Title: Lipids in blood plasma of cows in early diestrus

Blood plasma was collected from cows in early diestrus, the luteal phase after ovulation when the corpus luteum secretes progesterone. A hormonal protocol steered follicle growth so that cows ovulated larger or smaller follicles and formed corpora lutea of different size, giving groups with high or low circulating progesterone, and both groups are combined here. Lipids were measured by reversed-phase liquid chromatography with positive-mode electrospray mass spectrometry.

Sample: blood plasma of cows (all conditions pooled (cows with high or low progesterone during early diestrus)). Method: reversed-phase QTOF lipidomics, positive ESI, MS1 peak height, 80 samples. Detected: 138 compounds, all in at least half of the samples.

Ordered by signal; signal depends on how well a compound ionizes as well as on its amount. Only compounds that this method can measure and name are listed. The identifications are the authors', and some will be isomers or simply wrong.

rank	molecule
1	PC 36:1
2	PC 36:2
3	PC 34:1
4	PC 34:2
5	PC 38:4
6	PC 36:3
7	SM 34:1;O2
8	PC 38:3
9	PC 36:4
10	CE 18:2
11	CE 18:3
12	PC 32:3
13	TG 52:1
14	TG 54:1
15	PC 35:1
16	LPC 18:0
17	SM 42:3;O2
18	TG 50:1
19	PC 34:3
20	TG 52:2
21	SM 36:1;O2
22	PC 40:5
23	PC O-34:2
24	PC P-34:2 or PC O-34:3
25	LPC 16:0
26	PC 38:5
27	LPC 18:1
28	PE 34:2
29	PC 35:2
30	CE 20:4
31	PC 33:1
32	SM 34:2;O2
33	TG 54:2
34	TG 49:0
35	TG 48:0
36	SM 33:1;O2
37	SM 41:1;O2
38	TG 50:2
39	TG 56:1
40	CE 18:1
41	TG 52:0
42	TG 52:3
43	TG 49:1
44	TG 51:1
45	SM 42:1;O2
46	TG 53:1
47	CE 20:5
48	PC 32:1
49	PC 32:0
50	PC P-34:0 or PC O-34:1
51	SM 42:2;O2
52	SM 40:1;O2
53	PC 40:6
54	TG 48:1
55	SM 32:1;O2
56	PC 40:4
57	PE 38:4
58	LPC 18:2
59	PC 33:0
60	PC P-36:4 or PC O-36:5
61	PC 34:0
62	PC 35:3
63	TG 51:2
64	PE O-38:5
65	TG 58:1
66	TG 50:0
67	PC P-38:3 or PC O-38:4
68	PC 36:5
69	PC 37:3
70	PC 31:0
71	PC 37:4
72	SM 36:3;O2
73	PC 33:2
74	CE 20:3
75	TG 46:0
76	TG 54:4
77	TG 58:2
78	TG 56:2
79	SM 39:1;O2
80	CE 16:1
81	SM 41:2;O2
82	SM 38:1;O2
83	PC 37:2
84	PC P-38:4 or PC O-38:5
85	PC O-32:1
86	TG 50:3
87	PC 30:0
88	TG 52:4
89	SM 40:2;O2
90	PC P-36:1 or PC O-36:2
91	SM 38:2;O2
92	TG 46:1
93	TG 53:2
94	TG 48:2
95	TG 51:3
96	SM 43:1;O2
97	PE 38:6
98	LPC 18:3
99	TG 55:1
100	TG 56:3
101	TG 54:5
102	LPC 20:3
103	SM 39:2;O2
104	PE 40:7
105	LPC 20:4
106	PC O-40:7 or PC P-40:6
107	TG 60:2
108	PC O-32:0
109	TG 49:2
110	SM 36:0;O2
111	TG 56:5
112	LPC P-16:0 or LPC O-16:1
113	PC O-40:6 or PC P-40:5
114	TG 56:4
115	PC O-34:0
116	PC P-40:4 or PC O-40:5
117	PC 35:4
118	LPC 15:0
119	LPC 16:1
120	TG 53:3
121	SM 43:2;O2
122	PC O-40:7
123	PC O-40:8
124	LPC 22:5
125	CE 22:6
126	TG 53:4
127	PC 32:2
128	PC 40:7
129	TG 48:3
130	PC P-40:3 or PC O-40:4
131	TG 54:6
132	PC 34:4
133	TG 56:6
134	PC 40:8
135	PC 39:6
136	TG 42:0
137	PE P-38:4 or PE O-38:5
138	LacCer 18:1;O2/16:0

Phosphatidylcholines such as PC 36:1, PC 36:2 and PC 34:1 lead the list, with sphingomyelin SM 34:1;O2 and cholesteryl esters of linoleic and linolenic acid close behind. Odd-chain species such as PC 35:1, TG 49:0 and TG 51:1 are consistent with the odd-chain fatty acids that rumen microbes supply to cattle. Peak heights in positive mode are not equally sensitive across lipid classes, so levels are best compared within a class.